== Cavia porcellus PDXP, Uncharacterized protein ==

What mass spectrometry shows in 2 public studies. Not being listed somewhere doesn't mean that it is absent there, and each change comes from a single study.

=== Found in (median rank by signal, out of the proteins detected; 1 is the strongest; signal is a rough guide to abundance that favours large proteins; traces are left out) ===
retina; #930 of 6600 (1 study)
choroid; #3100 of 6700 (1 study)
sclera; #3300 of 6100 (1 study)

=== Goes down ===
aortic constriction plus isoproterenol heart failure vs sham control — left ventricle free wall of guinea pig hearts — 1.4x (n=4)